# DG 35:0

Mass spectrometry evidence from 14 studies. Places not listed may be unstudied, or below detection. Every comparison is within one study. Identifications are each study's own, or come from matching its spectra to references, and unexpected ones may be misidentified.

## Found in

• Huh7 cells (Homo sapiens)  1 study
• Huh-7 Lok cells (Homo sapiens)  1 study
• blood plasma (Homo sapiens)  1 study
• liver (Homo sapiens)  1 study
• prostate (Homo sapiens)  1 study
• liver (Mus musculus)  1 study
• macrophages (Mus musculus)  1 study
• skeletal muscle (Mus musculus)  1 study
• sciatic nerve (Mus musculus)  1 study
• epididymal adipose tissue (Mus musculus)  1 study
• kidney (Mus musculus)  1 study
• inguinal adipose tissue (Mus musculus)  1 study
• perigonadal adipose tissue (Mus musculus)  1 study
• supraspinatus muscle (Rattus norvegicus)  1 study
• colon (Rattus norvegicus)  1 study
• intestinal neoplasm (Rattus norvegicus)  1 study
• blood serum (Rattus norvegicus)  1 study